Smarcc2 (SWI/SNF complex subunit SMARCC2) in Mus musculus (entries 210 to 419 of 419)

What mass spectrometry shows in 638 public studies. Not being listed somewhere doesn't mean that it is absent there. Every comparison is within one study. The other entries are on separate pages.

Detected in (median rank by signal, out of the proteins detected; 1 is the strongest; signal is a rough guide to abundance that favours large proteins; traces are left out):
  right atrium [rank 2000 of 5500 (2 studies, 1800 to 2100)]
  osteoclasts [rank 1600 of 3400 (1 study)]
  frontal cortex [rank 2000 of 5400 (2 studies, 1800 to 2100)]
  small intestine epithelium [rank 1700 of 4200 (2 studies, 1600 to 1800)]
  striatum [rank 2000 of 5700 (7 studies, 720 to 2800)]
  lung tumor [rank 1900 of 5000 (2 studies, 1000 to 2800)]
  colon [rank 1600 of 3700 (10 studies, middle half 890 to 1800)]
  kidney tubules [rank 2100 of 6100 (2 studies, 1900 to 2300)]
  KPK cells [rank 1600 of 3700 (1 study)]
  mammary tumor cells [rank 1400 of 2800 (2 studies, 1200 to 1700)]
  AML12 cells [rank 1700 of 4100 (3 studies, 1200 to 2900)]
  hippocampal neurons [rank 2400 of 7300 (2 studies, 1800 to 2900)]
  RAW264.7 cells (Mus musculus with Streptococcus suis) [rank 1500 of 2800 (1 study)]
  kidney (Mus musculus with Mouse kidney parvovirus) [rank 1300 of 2100 (1 study)]
  hippocampus [rank 1900 of 4800 (30 studies, middle half 1400 to 2600)]
  synovial fluid [rank 1200 of 2000 (1 study)]
  brown adipose tissue [rank 2100 of 5300 (6 studies, 450 to 3100)]
  KP-1 cells [rank 1700 of 3600 (1 study)]
  pulmonary artery smooth muscle cells [rank 1300 of 2200 (1 study)]
  cardiomyocytes [rank 2200 of 5800 (2 studies, 2000 to 2400)]
  midbrain [rank 2000 of 5100 (1 study)]
  LM3 cells [rank 2200 of 5800 (1 study)]
  EpH4 cells [rank 1200 of 1800 (1 study)]
  epididymal white adipose tissue [rank 2100 of 5500 (4 studies, 1300 to 5000)]
  posterior presomitic mesoderm [rank 2500 of 7400 (1 study)]
  MEF cells [rank 2100 of 5100 (1 study)]
  left atrium [rank 2100 of 5300 (2 studies, 2000 to 2200)]
  circle of Willis [rank 1900 of 4000 (1 study)]
  somites [rank 2600 of 7500 (1 study)]
  anterior presomitic mesoderm [rank 2600 of 7500 (1 study)]
  abscess interface (Mus musculus with Staphylococcus aureus) [rank 1400 of 2200 (1 study)]
  small cell lung cancer cells [rank 2300 of 5700 (1 study)]
  primary myoblasts [rank 2200 of 5000 (2 studies, 1600 to 2700)]
  aortic root [rank 1500 of 2400 (1 study)]
  calvaria [rank 2100 of 4600 (1 study)]
  subcutaneous adipose tissue [rank 2500 of 6200 (2 studies, 2300 to 2600)]
  liver [rank 2300 of 5400 (61 studies, middle half 1800 to 2800)]
  3T3-L1 adipocytes [rank 1700 of 3000 (1 study)]
  heart [rank 2100 of 4600 (17 studies, middle half 1100 to 2700)]
  visceral adipose tissue [rank 2500 of 6300 (2 studies, 2500 to 2600)]
  subcutaneous white adipose tissue [rank 2700 of 7100 (2 studies, 1900 to 3500)]
  cortex [rank 2400 of 5400 (2 studies, 1200 to 3700)]
  sciatic nerve [rank 2500 of 5500 (6 studies, 1300 to 3000)]
  pancreatic cancer organoids [rank 2400 of 5100 (1 study)]
  spermatogonia [rank 2600 of 5900 (2 studies, 2000 to 3200)]
  muscle-tendon junction [rank 2000 of 3400 (1 study)]
  immortalized macrophages [rank 2400 of 4900 (1 study)]
  Pfa1 cells [rank 2200 of 4100 (1 study)]
  superior mesenteric artery [rank 1700 of 2400 (1 study)]
  GT1-7 cells [rank 2100 of 3700 (1 study)]
  lymph node fibroblastic reticular cells [rank 1800 of 2800 (1 study)]
  corpus callosum [rank 2500 of 5100 (2 studies, 2300 to 2700)]
  left ventricle [rank 2500 of 4900 (3 studies, 2300 to 3000)]
  skeletal muscle [rank 2200 of 3800 (7 studies, 960 to 4000)]
  adipose tissue [rank 2900 of 6500 (1 study)]
  right ventricle [rank 2500 of 4900 (3 studies, 2200 to 3300)]
  spinal cord [rank 2600 of 5400 (2 studies, 2200 to 3000)]
  sperm [rank 2400 of 4600 (2 studies, 1900 to 3000)]
  E0771 cells [rank 2800 of 6000 (1 study)]
  brainstem [rank 2500 of 5000 (2 studies, 2200 to 2900)]
  granulosa cells [rank 2100 of 3200 (1 study)]
  pericytes [rank 2700 of 5000 (1 study)]
  embryonic stem cells [rank 3400 of 6700 (6 studies, 890 to 4300)]
  head [rank 3200 of 5800 (1 study)]
  soleus muscle [rank 3100 of 5000 (3 studies, 2800 to 3100)]
  nucleus pulposus [rank 3000 of 4300 (1 study)]
  embryo [rank 3600 of 5700 (1 study)]
  pluripotent stem cells [rank 4700 of 7000 (1 study)]

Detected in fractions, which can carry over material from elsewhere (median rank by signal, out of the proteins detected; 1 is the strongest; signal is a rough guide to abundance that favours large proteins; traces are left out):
  embryonic fibroblasts, chromatin gradient fraction 2 [rank 43 of 1900 (1 study)]
  forebrain excitatory neurons, nucleus [rank 56 of 2100 (1 study)]
  brain, pericentric heterochromatin [rank 65 of 2800 (1 study)]
  brain, nucleus [rank 100 of 3100 (1 study)]
  embryonic fibroblasts, chromatin gradient fraction 4 [rank 100 of 1900 (1 study)]
  liver, pericentric heterochromatin [rank 120 of 2100 (1 study)]
  prostate dorsolateral lobe, extracellular matrix [rank 87 of 1200 (1 study)]
  C2C12 cells, nucleus [rank 310 of 5800 (1 study)]
  liver, nucleus [rank 240 of 2800 (1 study)]
  SCLC cells, extracellular vesicles [rank 250 of 2300 (1 study)]
  early differentiated embryonic stem cells, chromatin [rank 400 of 4200 (1 study)]
  neocortex, 80S ribosomes [rank 350 of 2200 (1 study)]
  retina outer nuclear layer, outer nuclear layer [rank 450 of 3200 (1 study)]
  pancreas, soluble fraction [rank 590 of 4000 (1 study)]
  pachytene/diplotene/diakinesis spermatocytes, chromatin [rank 540 of 2000 (1 study)]
  kidney, nuclear extract [rank 1000 of 7200 (1 study)]
  cortical cultures, culture medium (Mus musculus with Human alphaherpesvirus 1) [rank 670 of 2600 (1 study)]
  lung, nuclear extract [rank 1100 of 7400 (1 study)]
  cortical cultures, culture medium [rank 680 of 2500 (1 study)]
  liver, nuclear extract [rank 1100 of 6500 (1 study)]
  heart left ventricle, soluble fraction [rank 900 of 3800 (1 study)]
  embryonic stem cells, chromatin [rank 1100 of 5400 (2 studies, 810 to 1400)]
  8661 pancreatic cancer cells, culture medium [rank 790 of 2600 (1 study)]
  embryonic stem cells, nucleus [rank 870 of 3100 (1 study)]
  liver, post-nuclear supernatant [rank 1100 of 3800 (1 study)]
  cerebral cortex, synaptoneurosomes [rank 1800 of 8600 (1 study)]
  brain endothelial cells, extracellular vesicles [rank 1400 of 4900 (1 study)]
  pluripotent stem cells, chromatin [rank 1500 of 5600 (1 study)]
  gonadal white adipocytes, culture medium [rank 1700 of 6900 (1 study)]
  cortical neuron soma, soma [rank 1700 of 5800 (1 study)]
  brain microvessels, microvascular fragments [rank 2300 of 9100 (1 study)]
  bone marrow, membranes [rank 2300 of 8500 (1 study)]
  bone marrow, cytoplasm [rank 2200 of 7300 (1 study)]

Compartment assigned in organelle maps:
  nucleus [liver, RAW264.7 cells]
  nucleus, including nuclear pore complex [cortical neurons]

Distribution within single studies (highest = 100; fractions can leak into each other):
  microglia 100, cultured microglia 29, BV-2 cells 10
  bone marrow 100, large intestine 98, small intestine 98, spleen 95, down to skeletal muscle 39
  dorsal spinal cord 100, paw skin 56, dorsal root ganglion 44, sciatic nerve 38
  fractions of neural stem cells: nucleus 100, whole 15, cytosol 2
  cerebellum 100, olfactory bulb 84, hippocampus 59, frontal cortex 58, down to striatum 47
  fractions of 4T1 cells: motile vesicles 100, small extracellular vesicles 40, large extracellular vesicles 35, 2800 g pellet 31, down to blebbisomes 28

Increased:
  trametinib plus nintedanib (3 days) vs untreated — secreted proteins in concentrated culture supernatant of mouse 9091 pancreatic cancer cells — 5x (n=3)
  trametinib plus nintedanib (7 days) vs untreated — secreted proteins in concentrated culture supernatant of mouse 9091 pancreatic cancer cells — 6.2x (n=3)
  rapamycin vs no rapamycin, both with anti-IgM + anti-CD40 + IL-4 — primary B cells from mouse lymph nodes, activated in culture — 1.5x (n=3)
  neonatal vs normal-hearing adult — cochleae of male BALB/c mice vs cochleae of adult male BALB/c mice — 2.6x (n=3)
  DSS colitis day 10 vs healthy — decellularized extracellular matrix of colon from mice — 1.9x (n=5)
  wild-type C. rodentium-attached cells (6 dpi) vs uninfected — EpCAM+ colonic epithelial cells sorted from distal colon of C57BL/6 mice — 1.4x (n=3)
  CRM12 C. rodentium-attached cells (6 dpi) vs uninfected — EpCAM+ colonic epithelial cells sorted from distal colon of C57BL/6 mice — 1.4x (n=3)
  Beng50 vs untreated, wild-type cells — cultured mouse cells with wild-type ZNG1 — 1.6x (n=4)
  2i + LIF medium vs serum + LIF medium — chromatin purified by SPACE from 46C mouse embryonic stem cells — 2.3x (n=2)
  96 h vs 0 h — mouse embryonic stem cell-derived gastruloids — 1.8x (n=3)
  120 h vs 0 h — mouse embryonic stem cell-derived gastruloids — 2.4x (n=3)
  unilateral ureteral obstruction vs sham operation — kidney of adult mice — 3.6x (n=5)
  Pkd1nl/nl vs wild type — extracted fraction of kidneys from mice — 4.2x (n=4)
  postnatal day 30 vs postnatal day 1, wild type — whole lenses of postnatal day 30 C57BL/6J mice vs whole lenses of postnatal day 1 C57BL/6J mice — 1.7x (n=3)
  Ndufs4 knockout vs non-targeting control — allograft tumors of mouse melanoma cells grown in C57BL/6 mice — 1.5x (n=4)
  valinomycin with oleic acid vs valinomycin alone — mouse NIH-3T3 fibroblasts — 2.1x (n=3)
  24 h 2D culture of primary hepatocytes vs whole liver — primary hepatocytes isolated from liver of adult male C57BL/6NTac mice and 2D-cultured vs liver of adult male C57BL/6NTac mice — 2.3x (n=8)
  Pkp2 conditional knockout vs control — right ventricle of mice — 1.3x (n=5)

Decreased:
  LPS + IL-4 stimulation vs naive — primary B cells from mouse lymph nodes, activated in culture — 1.7x (n=3)
  activated vs naive — primary B cells from mouse lymph nodes — 1.5x (n=3)
  LPS and IL-4 (24 h) vs naive — CD19+ B cells sorted from lymph nodes of adult C57BL/6 mice — 1.6x (n=3)
  TLR9 ligand added vs none, in wild-type B cells stimulated with anti-IgM and anti-CD40 — splenic CD23+ B cells from mice, purified and stimulated in vitro — 1.3x (n=4)
  TLR9 ligand added vs none, in Rock1 knockout B cells stimulated with anti-IgM and anti-CD40 — splenic CD23+ B cells from mice, purified and stimulated in vitro — 1.4x (n=4)
  anti-CD40 + IL-4 (40 h) vs naive — B cells purified from lymph nodes of adult C57BL/6 mice — 2x (n=3)
  anti-IgM (40 h) vs naive — B cells purified from lymph nodes of adult C57BL/6 mice — 2.4x (n=3)
  anti-IgM + anti-CD40 (40 h) vs naive — B cells purified from lymph nodes of adult C57BL/6 mice — 2.6x (n=3)
  anti-IgM + anti-CD40 + IL-4 (40 h) vs naive — B cells purified from lymph nodes of adult C57BL/6 mice — 3x (n=3)
  anti-IgM + IL-4 (40 h) vs naive — B cells purified from lymph nodes of adult C57BL/6 mice — 2.8x (n=3)
  leukemia with homozygous mutant IL7R vs control pro/pre-B cells — sorted CD45-intermediate B220-intermediate IgM-negative pro- and pre-B cell precursors from bone marrow of mice — 1.5x (n=3)
  4 weeks vs 1 week of age — brain of C57BL/6J mice — 1.8x (n=9)
  CD3/CD28 stimulation for 48 h vs not stimulated, Foxk1 knockout — CD8+ T cells from wild-type mice — 2x (n=4)
  insulin glargine vs vehicle, in Atm knockout — cerebellum of adult mice — 2.3x (n=3)
  ZNG1 mutant vs wild type, both with Beng50 — cultured mouse cells with mutant ZNG1 vs cultured mouse cells with wild-type ZNG1 — 1.7x (n=4)
  day 3 vs day 0 of reprogramming, wild-type — mouse embryonic fibroblasts and early iPSC colonies during reprogramming with Yamanaka factors — 2.3x (n=3)
  day 3 vs day 0 of reprogramming, CYLD-deficient — mouse embryonic fibroblasts and early iPSC colonies during reprogramming with Yamanaka factors — 2.3x (n=3)
  4 weeks vs 1 week of age — kidney of C57BL/6J mice — 1.8x (n=10)
  ethanol vs untreated, in wild-type cells — mouse kidney medullary (KM) cells — 1.6x (n=3)
  IgE and IL-4 vs untreated — cultured primary mouse mast cells — 1.8x (n=4)
  24 h activation with anti-CD3/CD28 vs resting, young mice — naive CD4+ T cells purified from spleens of mice — 2x (n=3)
  valinomycin vs vehicle — mouse NIH-3T3 fibroblasts — 7.7x (n=3)
  beta-cell Vps41 knockout vs floxed control — pancreatic islets of female mice — 1.7x (n=3)
  activated (CD11a-positive) vs control (CD11a-negative) CD4+ T cells, in wild-type mice — flow-sorted splenic CD4+ T cells from Plasmodium chabaudi-infected mice at day 6 of infection — 1.6x (n=3)

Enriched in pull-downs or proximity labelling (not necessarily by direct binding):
  SMNDC1 pull-down vs control pull-down — alpha-TC1.6 mouse pancreatic alpha cells — quantified only in SMNDC1 IP (n=2)
  SMNDC1 pull-down vs control pull-down — beta-TC3 mouse pancreatic beta cells — quantified only in SMNDC1 IP (n=2)
  anti-MYT1L pull-down vs IgG control, in wild-type mice — immunoprecipitates from brain hemispheres of newborn (P0) mice — 2.6x (n=3)
  anti-MYT1L pull-down vs IgG control, in heterozygous Myt1l mutant mice — immunoprecipitates from brain hemispheres of newborn (P0) mice — 3x (n=3)
  anti-MYT1L pull-down vs IgG control, in homozygous Myt1l mutant mice — immunoprecipitates from brain hemispheres of newborn (P0) mice — 2.5x (n=3)
  ID4 pull-down vs IgG control — anti-ID4 pull-downs from mouse Comma-Dβ mammary epithelial cells vs anti-IgG pull-downs from mouse Comma-Dβ mammary epithelial cells — 2.9x (n=6)
  MECP2 BioID pull-down vs luciferase BioID control — BioID streptavidin pull-downs from cultured mouse cortical neurons — 2.5x (n=3)
  EdU pulse vs DMSO control, harvested immediately — streptavidin pull-downs of EdU-labelled DNA-bound proteins from murine polyomavirus-infected C57 mouse embryonic fibroblasts — 3.7x (n=5)
  EdU pulse-chase (2 h) vs DMSO control with 2 h chase — streptavidin pull-downs of EdU-labelled DNA-bound proteins from murine polyomavirus-infected C57 mouse embryonic fibroblasts — 7.4x (n=5)
  anti-ARID1A pull-down vs rabbit IgG control — anti-ARID1A pull-downs from mouse embryonic stem cells vs anti-rabbit IgG pull-downs from mouse embryonic stem cells — quantified only in ARID1A IP (n=3)
  biotin-labelled p300 proximity pull-down vs no-biotin control — streptavidin pull-downs from mouse gastruloids expressing a p300 proximity-labelling fusion — 6.1x (n=3)
  GR ChIP vs IgG ChIP, low-fat diet — anti-GR chromatin pull-downs from liver of mice on a low-fat diet vs anti-IgG chromatin pull-downs from liver of mice on a low-fat diet — quantified only in LF GR (n=3)
  GR ChIP vs IgG ChIP, high-fat diet — anti-GR chromatin pull-downs from liver of mice on a high-fat diet vs anti-IgG chromatin pull-downs from liver of mice on a high-fat diet — quantified only in HF GR (n=3)
  Foxl2 ChIP-SICAP vs no-antibody control — ovaries of adult mice, chromatin pull-downs — quantified only in Foxl2 ChIP (n=2)

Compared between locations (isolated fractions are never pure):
  MoVes vs small EVs — extracellular vesicles from mouse 4T1 breast cancer cells — 2.7x higher (n=3)
  MoVes vs large EVs — extracellular vesicles from mouse 4T1 breast cancer cells — 2.3x higher (n=3)
  brain capillary fraction vs whole brain lysate — Mus musculus — 2.9x higher (n=4)
  isolated brain endothelial cells vs full brain tissue — Mus musculus — 2.3x higher (n=4)
  cerebellum vs hippocampus, males — Mus musculus synaptic membranes — 2.1x higher (n=4)
  cerebellum vs frontal cortex — Mus musculus — 1.6x higher (n=8)
  dentate gyrus granule cells vs CA pyramidal cells — Mus musculus — 1.6x higher (n=2)
  dorsal spinal cord vs dorsal root ganglia — Mus musculus — 2.3x higher (n=6)
  nucleus vs whole cell input — mouse neural stem cells — 6.8x higher (n=4)
  nucleus vs cytosol — mouse neural stem cells — 42x higher (n=4)
  podocytes vs endothelial cells — Mus musculus — 1.5x lower (n=5)
  outer nuclear layer vs photoreceptor segments, in control mice — Mus musculus — 3.5x higher (n=6)
  right atrium vs right ventricle — heart tissue of mice — 1.6x higher (n=3)
  exosomes vs parental cell lysate — Mus musculus T-cell blasts — 4.2x lower (n=3)
  TIS vs parental cell lysate — Mus musculus T-cell blasts — 5.6x lower (n=3)
  tendon vs central muscle — soleus muscle of mice, dissected into parts — 2.9x higher (n=4)
  tendon vs muscle-tendon junction — soleus muscle of mice, dissected into parts — 2.4x higher (n=4)

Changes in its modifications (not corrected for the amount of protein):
  S283 phosphorylation (Q6PDG5): quizartinib (24 h) vs untreated — mouse Ba/F3 cells expressing FLT3-ITD with the insertion in the juxtamembrane domain — 1.7x higher (n=4)
  S283 phosphorylation (Q6PDG5): 32 °C vs 37 °C, both in 350 mOsm/l medium — quiescent primary lung fibroblasts from mice, grown to confluence in culture — 1.3x higher (n=2)
  S286 phosphorylation (Q6PDG5): EPO vs untreated, wild-type JAK2 — mouse Ba/F3 pro-B cells expressing JAK2 — 1.8x lower (n=4)
  S286 phosphorylation (Q6PDG5): Ybx1 shRNA knockdown vs non-targeting shRNA — mouse Ba/F3 pro-B cells expressing JAK2 V617F — 1.6x higher (n=4)
  S286 phosphorylation (Q6PDG5): quizartinib (24 h) vs untreated — mouse Ba/F3 cells expressing FLT3-ITD with the insertion in the juxtamembrane domain — 2x higher (n=4)
  S286 phosphorylation (Q6PDG5): pilocarpine-induced status epilepticus vs mock treatment, both 4 h after, diazepam given to both — hippocampus of adult male C57BL/6N mice — 1.3x higher (n=4)
  S286 phosphorylation (Q6PDG5): 32 °C vs 37 °C, both in 350 mOsm/l medium — quiescent primary lung fibroblasts from mice, grown to confluence in culture — 1.7x higher (n=2)
  S286 phosphorylation (Q6PDG5): day 3 vs day 1 after plating, Erk1 R84H — mouse NIH3T3 cell clones stably expressing human Erk1 — 2.3x higher (n=3)
  S302 phosphorylation (Q6PDG5): Ybx1 shRNA knockdown vs non-targeting shRNA — mouse Ba/F3 pro-B cells expressing JAK2 V617F — 1.6x higher (n=4)
  S302 phosphorylation (Q6PDG5): HBSS starvation (1 h) vs fed DMEM, in ULK1-re-expressing cells — ULK1/ULK2 double knockout mouse embryonic fibroblasts — 1.9x higher (n=5)
  S302 phosphorylation (Q6PDG5): day 3 vs day 1 after plating, Erk1 R84H — mouse NIH3T3 cell clones stably expressing human Erk1 — 3x higher (n=3)
  S304 phosphorylation (Q6PDG5): quizartinib (24 h) vs untreated — mouse Ba/F3 cells expressing FLT3-ITD with the insertion in the juxtamembrane domain — 2.1x higher (n=4)
  S304 phosphorylation (Q6PDG5): HBSS starvation (1 h) vs fed DMEM, in ULK1-re-expressing cells — ULK1/ULK2 double knockout mouse embryonic fibroblasts — 1.5x higher (n=5)
  S304 phosphorylation (Q6PDG5): hepatocyte Lkb1 knockout vs wild type, fasted — liver of adult male fasted mice with inducible hepatocyte-specific Lkb1 deletion or Cre-negative Lkb1 flox littermate controls — 9.5x lower (n=4)
  S306 phosphorylation (Q6PDG5): TNF vs untreated, both insulin-stimulated — mouse 3T3-L1 adipocytes differentiated in culture — 1.7x lower (n=4)
  S306 phosphorylation (Q6PDG5): TNF vs untreated, both unstimulated — mouse 3T3-L1 adipocytes differentiated in culture — 1.8x lower (n=4)
  S306 phosphorylation (Q6PDG5): 32 °C vs 37 °C, both in 350 mOsm/l medium — quiescent primary lung fibroblasts from mice, grown to confluence in culture — 1.4x lower (n=2)
  S306 phosphorylation (Q6PDG5): BVD-523 vs no inhibitor, Erk1 R84S, day 3 — mouse NIH3T3 cell clones stably expressing human Erk1 — 84x lower (n=3)
  S347 phosphorylation (Q6PDG5): JAK2 V617F vs wild-type JAK2, both untreated — mouse Ba/F3 pro-B cells expressing JAK2 — 1.7x higher (n=4)
  S347 phosphorylation (Q6PDG5): Ybx1 shRNA knockdown vs non-targeting shRNA — mouse Ba/F3 pro-B cells expressing JAK2 V617F — 1.6x lower (n=4)
  S347 phosphorylation (Q6PDG5): quizartinib (24 h) vs untreated — mouse Ba/F3 cells expressing FLT3-ITD with the insertion in the juxtamembrane domain — 1.9x higher (n=4)
  S347 phosphorylation (Q6PDG5): p38a deletion (4-hydroxytamoxifen) vs ethanol vehicle — mouse mammary tumour cells with a conditional p38a (Mapk14) allele, SILAC-labelled cultures, phosphopeptide-enriched — 1.7x higher (n=7)
  S347 phosphorylation (Q6PDG5): day 3 vs day 1 after plating, Erk1 R84H — mouse NIH3T3 cell clones stably expressing human Erk1 — 1.6x higher (n=3)
  S367 phosphorylation (Q6PDG5): pilocarpine-induced status epilepticus vs mock treatment, both 4 h after, diazepam given to both — hippocampus of adult male C57BL/6N mice — 2.6x higher (n=4)
  S399 phosphorylation (Q6PDG5): TNF vs untreated, both insulin-stimulated — mouse 3T3-L1 adipocytes differentiated in culture — 1.9x lower (n=4)
  S810 phosphorylation (Q6PDG5): JAK2 V617F vs wild-type JAK2, both untreated — mouse Ba/F3 pro-B cells expressing JAK2 — 2x lower (n=4)
  S813 phosphorylation (Q6PDG5): JAK2 V617F vs wild-type JAK2, both untreated — mouse Ba/F3 pro-B cells expressing JAK2 — 1.6x lower (n=4)
  T322 phosphorylation (Q6PDG5): HBSS starvation (1 h) vs fed DMEM, in ULK1-re-expressing cells — ULK1/ULK2 double knockout mouse embryonic fibroblasts — 2.7x lower (n=5)